Title: Chromatin assembly factor 1 subunit A (Chaf1a) in Cricetulus griseus [G3HCF9]

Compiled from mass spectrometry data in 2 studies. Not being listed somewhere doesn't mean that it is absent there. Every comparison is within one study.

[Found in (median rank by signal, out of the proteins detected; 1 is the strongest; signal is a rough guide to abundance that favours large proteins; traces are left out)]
• CHO-K1GS cells [#2000 of 4700 (1 study)]
• CHO-K1 cells [#2700 of 5000 (2 studies, 2500 to 2900)]

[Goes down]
• stationary phase (168 h) vs exponential growth phase (96 h) — non-antibody-producing CHO-K1GS cells grown in shake-flask culture — 2.3× (n=4)